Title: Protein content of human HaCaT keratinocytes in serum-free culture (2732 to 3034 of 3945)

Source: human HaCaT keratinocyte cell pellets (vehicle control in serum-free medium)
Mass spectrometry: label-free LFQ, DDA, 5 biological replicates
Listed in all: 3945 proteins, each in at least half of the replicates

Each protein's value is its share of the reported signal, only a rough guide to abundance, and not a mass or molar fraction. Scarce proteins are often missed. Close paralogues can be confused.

2732. POLR1D (DNA-directed RNA polymerases I and III subunit RPAC2) | 11 ppm
2733. NUDCD1 (NudC domain-containing protein 1) | 11 ppm
2734. AQR (RNA helicase aquarius) | 11 ppm
2735. ANXA9 (Annexin A9) | 11 ppm
2736. TUBGCP6 (Gamma-tubulin complex component 6) | 11 ppm
2737. HEATR1 (HEAT repeat-containing protein 1) | 11 ppm
2738. ABAT (4-aminobutyrate aminotransferase, mitochondrial) | 11 ppm
2739. PTRH1 (Peptidyl-tRNA hydrolase) | 11 ppm
2740. SSR1 (Translocon-associated protein subunit alpha) | 11 ppm
2741. TOM1L1 (TOM1-like protein 1) | 11 ppm
2742. ACAP2 (Arf-GAP with coiled-coil, ANK repeat and PH domain-containing protein 2) | 11 ppm
2743. TXNDC9 (Thioredoxin domain-containing protein 9) | 11 ppm
2744. C11orf54 (Ester hydrolase C11orf54) | 11 ppm
2745. CARS2 (Probable cysteine--tRNA ligase, mitochondrial) | 11 ppm
2746. DDX56 (Probable ATP-dependent RNA helicase DDX56) | 11 ppm
2747. SPAG7 (Sperm-associated antigen 7) | 11 ppm
2748. PTPA (Serine/threonine-protein phosphatase 2A activator) | 11 ppm
2749. RETSAT (All-trans-retinol 13,14-reductase) | 11 ppm
2750. SRGAP2/SRGAP2B/SRGAP2C (SLIT-ROBO Rho GTPase-activating protein 2) | 11 ppm
2751. QTRT1 (Queuine tRNA-ribosyltransferase catalytic subunit 1) | 11 ppm
2752. WDHD1 (WD repeat and HMG-box DNA-binding protein 1) | 11 ppm
2753. UBFD1 (Ubiquitin domain-containing protein UBFD1) | 11 ppm
2754. FAF1 (FAS-associated factor 1) | 11 ppm
2755. ATP5MF-PTCD1 (Pentatricopeptide repeat-containing protein 1, mitochondrial) | 11 ppm
2756. MEMO1 (Protein MEMO1) | 11 ppm
2757. RNMT (mRNA cap guanine-N(7) methyltransferase) | 11 ppm
2758. VPS52 (Vacuolar protein sorting-associated protein 52 homolog) | 11 ppm
2759. KPNA2 (Importin subunit alpha-1) | 11 ppm
2760. THOC5 (THO complex subunit 5) | 11 ppm
2761. INPP4B (Inositol polyphosphate 4-phosphatase type II) | 11 ppm
2762. DPP9 (Dipeptidyl peptidase 9) | 11 ppm
2763. FAM114A1 (Protein NOXP20) | 11 ppm
2764. TUFT1 (Tuftelin) | 11 ppm
2765. COMMD9 (COMM domain-containing protein 9) | 11 ppm
2766. HOMER3 (Homer protein homolog 3) | 11 ppm
2767. ERMP1 (Endoplasmic reticulum metallopeptidase 1) | 11 ppm
2768. ABHD14B (Putative protein-lysine deacylase ABHD14B) | 11 ppm
2769. MICAL3 ([F-actin]-monooxygenase MICAL3) | 11 ppm
2770. MRPL21 (Large ribosomal subunit protein bL21m) | 11 ppm
2771. RRP8 (Ribosomal RNA-processing protein 8) | 11 ppm
2772. RAPGEFL1 (Rap guanine nucleotide exchange factor-like 1) | 11 ppm
2773. MRPL57 (Large ribosomal subunit protein mL63) | 11 ppm
2774. FAM50A (Protein FAM50A) | 11 ppm
2775. RNF40 (E3 ubiquitin-protein ligase BRE1B) | 11 ppm
2776. PCYT2 (Ethanolamine-phosphate cytidylyltransferase) | 11 ppm
2777. NOL11 (Nucleolar protein 11) | 11 ppm
2778. GBP1 (Guanylate-binding protein 1) | 10 ppm
2779. MFN2 (Mitofusin-2) | 10 ppm
2780. NUBPL (Iron-sulfur cluster transfer protein NUBPL) | 10 ppm
2781. RABGGTA (Geranylgeranyl transferase type-2 subunit alpha) | 10 ppm
2782. AARSD1 (Alanyl-tRNA editing protein Aarsd1) | 10 ppm
2783. TIMM23/TIMM23B (Mitochondrial import inner membrane translocase subunit Tim23) | 10 ppm
2784. NR2C2AP (Nuclear receptor 2C2-associated protein) | 10 ppm
2785. NDC1 (Nucleoporin NDC1) | 10 ppm
2786. TERF2IP (Telomeric repeat-binding factor 2-interacting protein 1) | 10 ppm
2787. DCTN4 (Dynactin subunit 4) | 10 ppm
2788. PPFIBP2 (Liprin-beta-2) | 10 ppm
2789. DUSP12 (Dual specificity protein phosphatase 12) | 10 ppm
2790. PSTPIP2 (Proline-serine-threonine phosphatase-interacting protein 2) | 10 ppm
2791. SACM1L (Phosphatidylinositol-3-phosphatase SAC1) | 10 ppm
2792. CEP290 (Centrosomal protein of 290 kDa) | 10 ppm
2793. NRBP1 (Nuclear receptor-binding protein) | 10 ppm
2794. WDR46 (WD repeat-containing protein 46) | 10 ppm
2795. CHCHD1 (Small ribosomal subunit protein mS37) | 10 ppm
2796. NOC2L (Nucleolar complex protein 2 homolog) | 10 ppm
2797. DHX37 (Probable ATP-dependent RNA helicase DHX37) | 10 ppm
2798. LSG1 (Large subunit GTPase 1 homolog) | 10 ppm
2799. CDC16 (Cell division cycle protein 16 homolog) | 10 ppm
2800. SCLY (Selenocysteine lyase) | 10 ppm
2801. ABCB6 (ATP-binding cassette sub-family B member 6) | 10 ppm
2802. PRRC1 (Protein PRRC1) | 10 ppm
2803. VRK2 (Serine/threonine-protein kinase VRK2) | 10 ppm
2804. ZGPAT (Zinc finger CCCH-type with G patch domain-containing protein) | 10 ppm
2805. CWC15 (Spliceosome-associated protein CWC15 homolog) | 10 ppm
2806. WASHC3 (WASH complex subunit 3) | 10 ppm
2807. RABEPK (Rab9 effector protein with kelch motifs) | 10 ppm
2808. SLC25A12 (Electrogenic aspartate/glutamate antiporter SLC25A12, mitochondrial) | 10 ppm
2809. ZMPSTE24 (CAAX prenyl protease 1 homolog) | 10 ppm
2810. CASP3 (Caspase-3) | 10 ppm
2811. PDPR (Pyruvate dehydrogenase phosphatase regulatory subunit, mitochondrial) | 10 ppm
2812. MTUS2 (Microtubule-associated tumor suppressor candidate 2) | 10 ppm
2813. ARMT1 (Damage-control phosphatase ARMT1) | 10 ppm
2814. CNPY3 (Protein canopy homolog 3) | 10 ppm
2815. LAMTOR2 (Ragulator complex protein LAMTOR2) | 10 ppm
2816. BRD3 (Bromodomain-containing protein 3) | 10 ppm
2817. HSPA4L (Heat shock 70 kDa protein 4L) | 10 ppm
2818. SYNJ2BP (Synaptojanin-2-binding protein) | 10 ppm
2819. TRAFD1 (TRAF-type zinc finger domain-containing protein 1) | 10 ppm
2820. MIEN1 (Migration and invasion enhancer 1) | 10 ppm
2821. P3H2 (Prolyl 3-hydroxylase 2) | 10 ppm
2822. NR3C1 (Glucocorticoid receptor) | 10 ppm
2823. ACOT11 (Acyl-coenzyme A thioesterase 11) | 9.9 ppm
2824. LUC7L (Putative RNA-binding protein Luc7-like 1) | 9.9 ppm
2825. PPIE (Peptidyl-prolyl cis-trans isomerase E) | 9.9 ppm
2826. ZCCHC8 (Zinc finger CCHC domain-containing protein 8) | 9.9 ppm
2827. ACOT1/ACOT2 (Acyl-coenzyme A thioesterase 1) | 9.9 ppm
2828. LSM1 (U6 snRNA-associated Sm-like protein LSm1) | 9.8 ppm
2829. MYO5A (Unconventional myosin-Va) | 9.8 ppm
2830. SORL1 (Sortilin-related receptor) | 9.8 ppm
2831. SLC9A1 (Sodium/hydrogen exchanger 1) | 9.8 ppm
2832. JUND (Transcription factor JunD) | 9.8 ppm
2833. ANKRD45 (Ankyrin repeat domain-containing protein 45) | 9.8 ppm
2834. SKIC2 (Superkiller complex protein 2) | 9.8 ppm
2835. GALK1 (Galactokinase) | 9.8 ppm
2836. RHOT1 (Mitochondrial Rho GTPase 1) | 9.8 ppm
2837. WASL (Actin nucleation-promoting factor WASL) | 9.8 ppm
2838. TOR1B (Torsin-1B) | 9.8 ppm
2839. ADD1 (Alpha-adducin) | 9.8 ppm
2840. POP1 (Ribonucleases P/MRP protein subunit POP1) | 9.7 ppm
2841. GRWD1 (Glutamate-rich WD repeat-containing protein 1) | 9.7 ppm
2842. EIF2B4 (Translation initiation factor eIF2B subunit delta) | 9.7 ppm
2843. HBS1L (HBS1-like protein) | 9.7 ppm
2844. UTP15 (U3 small nucleolar RNA-associated protein 15 homolog) | 9.7 ppm
2845. AP3S1 (AP-3 complex subunit sigma-1) | 9.7 ppm
2846. LNPK (Endoplasmic reticulum junction formation protein lunapark) | 9.7 ppm
2847. SMARCC1 (SWI/SNF complex subunit SMARCC1) | 9.7 ppm
2848. SCYL1 (N-terminal kinase-like protein) | 9.7 ppm
2849. COA7 (Cytochrome c oxidase assembly factor 7) | 9.7 ppm
2850. RDH14 (Retinol dehydrogenase 14) | 9.7 ppm
2851. NUP210 (Nuclear pore membrane glycoprotein 210) | 9.7 ppm
2852. CCDC9B (Coiled-coil domain-containing protein 9B) | 9.6 ppm
2853. THOC2 (THO complex subunit 2) | 9.6 ppm
2854. SSBP3 (Single-stranded DNA-binding protein 3) | 9.6 ppm
2855. CTR9 (RNA polymerase-associated protein CTR9 homolog) | 9.6 ppm
2856. ARPP19 (cAMP-regulated phosphoprotein 19) | 9.6 ppm
2857. DDX41 (Probable ATP-dependent RNA helicase DDX41) | 9.6 ppm
2858. SLC4A1AP (Kanadaptin) | 9.6 ppm
2859. IPO9 (Importin-9) | 9.6 ppm
2860. ARL2 (ADP-ribosylation factor-like protein 2) | 9.6 ppm
2861. MRPL41 (Large ribosomal subunit protein mL41) | 9.6 ppm
2862. NRDC (Nardilysin) | 9.6 ppm
2863. TMEM263 (Transmembrane protein 263) | 9.6 ppm
2864. RIPK1 (Receptor-interacting serine/threonine-protein kinase 1) | 9.5 ppm
2865. LAMC1 (Laminin subunit gamma-1) | 9.5 ppm
2866. PLEKHF1 (Pleckstrin homology domain-containing family F member 1) | 9.5 ppm
2867. GRHL2 (Grainyhead-like protein 2 homolog) | 9.5 ppm
2868. UBA52/UBB/UBC (Ubiquitin-ribosomal protein eL40 fusion protein) | 9.5 ppm
2869. NUB1 (NEDD8 ultimate buster 1) | 9.5 ppm
2870. POLR2L (DNA-directed RNA polymerases I, II, and III subunit RPABC5) | 9.5 ppm
2871. SUMO3 (Small ubiquitin-related modifier 3) | 9.5 ppm
2872. UBL4A (Ubiquitin-like protein 4A) | 9.4 ppm
2873. MAP7 (Ensconsin) | 9.4 ppm
2874. TMA7 (Translation machinery-associated protein 7) | 9.4 ppm
2875. SNX4 (Sorting nexin-4) | 9.3 ppm
2876. VPS37B (Vacuolar protein sorting-associated protein 37B) | 9.3 ppm
2877. SLC2A1 (Solute carrier family 2, facilitated glucose transporter member 1) | 9.3 ppm
2878. DEF6 (Differentially expressed in FDCP 6 homolog) | 9.3 ppm
2879. GEMIN5 (Gem-associated protein 5) | 9.3 ppm
2880. ITCH (E3 ubiquitin-protein ligase Itchy homolog) | 9.3 ppm
2881. RSU1 (Ras suppressor protein 1) | 9.2 ppm
2882. PI4K2A (Phosphatidylinositol 4-kinase type 2-alpha) | 9.2 ppm
2883. DCTN3 (Dynactin subunit 3) | 9.2 ppm
2884. VPS16 (Vacuolar protein sorting-associated protein 16 homolog) | 9.2 ppm
2885. LYAR (Cell growth-regulating nucleolar protein) | 9.2 ppm
2886. INIP (SOSS complex subunit C) | 9.2 ppm
2887. ORC4 (Origin recognition complex subunit 4) | 9.2 ppm
2888. RBM4B (RNA-binding protein 4B) | 9.2 ppm
2889. TOMM6 (Mitochondrial import receptor subunit TOM6 homolog) | 9.2 ppm
2890. RBM34 (RNA-binding protein 34) | 9.2 ppm
2891. NUDT2 (Bis(5'-nucleosyl)-tetraphosphatase [asymmetrical]) | 9.2 ppm
2892. EXOC2 (Exocyst complex component 2) | 9.2 ppm
2893. MORC3 (MORC family CW-type zinc finger protein 3) | 9.2 ppm
2894. ACAD10 (Acyl-CoA dehydrogenase family member 10) | 9.2 ppm
2895. SEC23B (Protein transport protein Sec23B) | 9.2 ppm
2896. TSG101 (Tumor susceptibility gene 101 protein) | 9.1 ppm
2897. HOOK2 (Protein Hook homolog 2) | 9.1 ppm
2898. EPHB3 (Ephrin type-B receptor 3) | 9.1 ppm
2899. MID1 (E3 ubiquitin-protein ligase Midline-1) | 9.1 ppm
2900. TPD52L1 (Tumor protein D53) | 9.1 ppm
2901. KDM3B (Lysine-specific demethylase 3B) | 9.1 ppm
2902. STK26 (Serine/threonine-protein kinase 26) | 9 ppm
2903. NDUFB7 (NADH dehydrogenase [ubiquinone] 1 beta subcomplex subunit 7) | 9 ppm
2904. TIMMDC1 (Complex I assembly factor TIMMDC1, mitochondrial) | 9 ppm
2905. SP1 (Transcription factor Sp1) | 9 ppm
2906. EMG1 (Ribosomal RNA small subunit methyltransferase NEP1) | 9 ppm
2907. CCDC51 (Mitochondrial potassium channel) | 9 ppm
2908. ACAD8 (Isobutyryl-CoA dehydrogenase, mitochondrial) | 9 ppm
2909. RAB5A (Ras-related protein Rab-5A) | 9 ppm
2910. EIF4EBP1 (Eukaryotic translation initiation factor 4E-binding protein 1) | 8.9 ppm
2911. RAP1A (Ras-related protein Rap-1A) | 8.9 ppm
2912. TRIP4 (Activating signal cointegrator 1) | 8.9 ppm
2913. RIN1 (Ras and Rab interactor 1) | 8.9 ppm
2914. HACD2 (Very-long-chain (3R)-3-hydroxyacyl-CoA dehydratase 2) | 8.9 ppm
2915. DAPL1 (Death-associated protein-like 1) | 8.9 ppm
2916. DDR1 (Epithelial discoidin domain-containing receptor 1) | 8.9 ppm
2917. UPK3BL2/UPK3BL1 (Uroplakin-3b-like protein 2) | 8.9 ppm
2918. ALKBH5 (RNA demethylase ALKBH5) | 8.8 ppm
2919. DAXX (Death domain-associated protein 6) | 8.8 ppm
2920. RBBP6 (E3 ubiquitin-protein ligase RBBP6) | 8.8 ppm
2921. ANAPC1 (Anaphase-promoting complex subunit 1) | 8.8 ppm
2922. CMC1 (COX assembly mitochondrial protein homolog) | 8.8 ppm
2923. NUP43 (Nucleoporin Nup43) | 8.8 ppm
2924. PNKP (Bifunctional polynucleotide phosphatase/kinase) | 8.8 ppm
2925. SURF2 (Surfeit locus protein 2) | 8.7 ppm
2926. MTA1 (Metastasis-associated protein MTA1) | 8.7 ppm
2927. GATD1 (Glutamine amidotransferase-like class 1 domain-containing protein 1) | 8.7 ppm
2928. CCDC22 (Coiled-coil domain-containing protein 22) | 8.7 ppm
2929. BYSL (Bystin) | 8.7 ppm
2930. STAG2 (Cohesin subunit SA-2) | 8.7 ppm
2931. STAMBP (STAM-binding protein) | 8.7 ppm
2932. PBRM1 (Protein polybromo-1) | 8.7 ppm
2933. RNF113A (E3 ubiquitin-protein ligase RNF113A) | 8.7 ppm
2934. NLE1 (Notchless protein homolog 1) | 8.6 ppm
2935. AAK1 (AP2-associated protein kinase 1) | 8.6 ppm
2936. PPP1R11 (E3 ubiquitin-protein ligase PPP1R11) | 8.6 ppm
2937. DDAH2 (Putative hydrolase DDAH2) | 8.6 ppm
2938. MCU (Calcium uniporter protein, mitochondrial) | 8.6 ppm
2939. PTRHD1 (Putative peptidyl-tRNA hydrolase PTRHD1) | 8.6 ppm
2940. DUSP3 (Dual specificity protein phosphatase 3) | 8.6 ppm
2941. GBP2 (Guanylate-binding protein 2) | 8.6 ppm
2942. INTS13 (Integrator complex subunit 13) | 8.6 ppm
2943. STX12 (Syntaxin-12) | 8.6 ppm
2944. REXO4 (RNA exonuclease 4) | 8.6 ppm
2945. RRP9 (U3 small nucleolar RNA-interacting protein 2) | 8.6 ppm
2946. YTHDC1 (YTH domain-containing protein 1) | 8.6 ppm
2947. OSGEP (tRNA N6-adenosine threonylcarbamoyltransferase) | 8.6 ppm
2948. PIP4K2B (Phosphatidylinositol 5-phosphate 4-kinase type-2 beta) | 8.6 ppm
2949. SCD (Stearoyl-CoA desaturase) | 8.5 ppm
2950. NADK2 (NAD kinase 2, mitochondrial) | 8.5 ppm
2951. KRT85/KRT83 (Keratin, type II cuticular Hb5) | 8.5 ppm
2952. LGMN (Legumain) | 8.5 ppm
2953. TIMM8B (Mitochondrial import inner membrane translocase subunit Tim8 B) | 8.5 ppm
2954. LZIC (Protein LZIC) | 8.5 ppm
2955. TMEM126A (Transmembrane protein 126A) | 8.5 ppm
2956. PPHLN1 (Periphilin-1) | 8.5 ppm
2957. BAG1 (BAG family molecular chaperone regulator 1) | 8.5 ppm
2958. H2BC26 (Histone H2B type 3-B) | 8.5 ppm
2959. KIFC1 (Kinesin-like protein KIFC1) | 8.4 ppm
2960. GALM (Galactose mutarotase) | 8.4 ppm
2961. MEPCE (7SK snRNA methylphosphate capping enzyme) | 8.4 ppm
2962. MLF2 (Myeloid leukemia factor 2) | 8.4 ppm
2963. RRP15 (RRP15-like protein) | 8.4 ppm
2964. BOLA3 (BolA-like protein 3) | 8.4 ppm
2965. CALB2 (Calretinin) | 8.4 ppm
2966. PLEKHA5 (Pleckstrin homology domain-containing family A member 5) | 8.4 ppm
2967. XRN1 (5'-3' exoribonuclease 1) | 8.4 ppm
2968. NCOR1 (Nuclear receptor corepressor 1) | 8.3 ppm
2969. SPRYD4 (SPRY domain-containing protein 4) | 8.3 ppm
2970. COQ3 (Ubiquinone biosynthesis O-methyltransferase, mitochondrial) | 8.3 ppm
2971. MRPS15 (Small ribosomal subunit protein uS15m) | 8.3 ppm
2972. AKAP8 (A-kinase anchor protein 8) | 8.2 ppm
2973. FANCL (E3 ubiquitin-protein ligase FANCL) | 8.2 ppm
2974. SEC62 (Translocation protein SEC62) | 8.2 ppm
2975. LYRM4 (LYR motif-containing protein 4) | 8.2 ppm
2976. PROM2 (Prominin-2) | 8.2 ppm
2977. SETX (Probable helicase senataxin) | 8.2 ppm
2978. NTMT1 (N-terminal Xaa-Pro-Lys N-methyltransferase 1) | 8.1 ppm
2979. SARS2 (Serine--tRNA ligase, mitochondrial) | 8.1 ppm
2980. ESPN (Espin) | 8.1 ppm
2981. DHX8 (ATP-dependent RNA helicase DHX8) | 8.1 ppm
2982. SLAIN2 (SLAIN motif-containing protein 2) | 8.1 ppm
2983. MAP1S (Microtubule-associated protein 1S) | 8.1 ppm
2984. MRPL58 (Large ribosomal subunit protein mL62) | 8.1 ppm
2985. STAM (Signal transducing adapter molecule 1) | 8.1 ppm
2986. SPTBN2 (Spectrin beta chain, non-erythrocytic 2) | 8.1 ppm
2987. TLE4 (Transducin-like enhancer protein 4) | 8 ppm
2988. PHLDB2 (Pleckstrin homology-like domain family B member 2) | 8 ppm
2989. TP53I11 (Tumor protein p53-inducible protein 11) | 8 ppm
2990. C19orf53 (Leydig cell tumor 10 kDa protein homolog) | 8 ppm
2991. TRIOBP (TRIO and F-actin-binding protein) | 8 ppm
2992. AKAP9 (A-kinase anchor protein 9) | 8 ppm
2993. ADAM17 (Disintegrin and metalloproteinase domain-containing protein 17) | 8 ppm
2994. TBC1D10A (TBC1 domain family member 10A) | 7.9 ppm
2995. TCEAL3/TCEAL5/TCEAL6 (Transcription elongation factor A protein-like 3) | 7.9 ppm
2996. CHMP2B (Charged multivesicular body protein 2b) | 7.9 ppm
2997. MTCH1 (Mitochondrial carrier homolog 1) | 7.9 ppm
2998. POU2F1 (POU domain, class 2, transcription factor 1) | 7.9 ppm
2999. SKIC3 (Superkiller complex protein 3) | 7.9 ppm
3000. PKP4 (Plakophilin-4) | 7.9 ppm
3001. RAP1GDS1 (Rap1 GTPase-GDP dissociation stimulator 1) | 7.9 ppm
3002. TRIM56 (E3 ubiquitin-protein ligase TRIM56) | 7.9 ppm
3003. SH2D4A (SH2 domain-containing protein 4A) | 7.9 ppm
3004. FADD (FAS-associated death domain protein) | 7.8 ppm
3005. MAPK3 (Mitogen-activated protein kinase 3) | 7.8 ppm
3006. CNOT10 (CCR4-NOT transcription complex subunit 10) | 7.8 ppm
3007. ELOA (Elongin-A) | 7.8 ppm
3008. RAB27B (Ras-related protein Rab-27B) | 7.8 ppm
3009. AFDN (Afadin) | 7.8 ppm
3010. EPHB2 (Ephrin type-B receptor 2) | 7.7 ppm
3011. CENPB (Major centromere autoantigen B) | 7.7 ppm
3012. TBC1D15 (TBC1 domain family member 15) | 7.7 ppm
3013. GTF2E1 (General transcription factor IIE subunit 1) | 7.7 ppm
3014. BAZ1A (Bromodomain adjacent to zinc finger domain protein 1A) | 7.7 ppm
3015. ARHGEF12 (Rho guanine nucleotide exchange factor 12) | 7.7 ppm
3016. DCTD (Deoxycytidylate deaminase) | 7.7 ppm
3017. MCMBP (Mini-chromosome maintenance complex-binding protein) | 7.7 ppm
3018. CLPB (Mitochondrial disaggregase) | 7.7 ppm
3019. FAM91A1 (Protein FAM91A1) | 7.6 ppm
3020. NT5C (5'(3')-deoxyribonucleotidase, cytosolic type) | 7.6 ppm
3021. NOP53 (Ribosome biogenesis protein NOP53) | 7.6 ppm
3022. WTAP (Pre-mRNA-splicing regulator WTAP) | 7.5 ppm
3023. SUPV3L1 (ATP-dependent RNA helicase SUPV3L1, mitochondrial) | 7.5 ppm
3024. UEVLD (Ubiquitin-conjugating enzyme E2 variant 3) | 7.5 ppm
3025. RABL3 (Rab-like protein 3) | 7.5 ppm
3026. GBF1 (Golgi-specific brefeldin A-resistance guanine nucleotide exchange factor 1) | 7.5 ppm
3027. SOAT1 (Sterol O-acyltransferase 1) | 7.5 ppm
3028. NOL7 (U3 small nucleolar RNA-associated protein NOL7) | 7.5 ppm
3029. GSTZ1 (Maleylacetoacetate isomerase) | 7.5 ppm
3030. SYK (Tyrosine-protein kinase SYK) | 7.4 ppm
3031. MYLK (Myosin light chain kinase, smooth muscle) | 7.4 ppm
3032. WDR70 (WD repeat-containing protein 70) | 7.4 ppm
3033. IGSF3 (Immunoglobulin superfamily member 3) | 7.4 ppm
3034. IFIT5 (Interferon-induced protein with tetratricopeptide repeats 5) | 7.4 ppm